**USP7 (Ubiquitin carboxyl-terminal hydrolase 7), Bos taurus [F1N556]**

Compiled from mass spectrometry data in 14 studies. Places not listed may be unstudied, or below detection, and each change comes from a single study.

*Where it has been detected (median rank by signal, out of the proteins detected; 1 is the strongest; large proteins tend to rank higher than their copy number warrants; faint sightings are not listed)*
* arcuate nucleus: #650 of 4300 (1 study)
* anterior pituitary: #930 of 3800 (1 study)
* testis: #1100 of 4400 (1 study)
* kidney: #1300 of 5200 (1 study)
* MDBK cells: #1100 of 3100 (1 study)
* MDBK cells (Bos taurus with Caprine alphaherpesvirus 1): #1100 of 3100 (1 study)
* 8-12 cell embryo: #790 of 1600 (1 study)
* submandibular gland: #1100 of 3100 (1 study)
* blastocyst: #1100 of 2300 (1 study)
* 4-6 cell embryo: #930 of 1600 (1 study)
* rumen epithelium: #1300 of 3000 (1 study)
* sperm: #1200 of 2100 (2 studies)
* embryo: #1100 of 1700 (1 study)
* granulosa cells: #1700 of 4100 (1 study)
* myoblasts: #1900 of 4800 (1 study)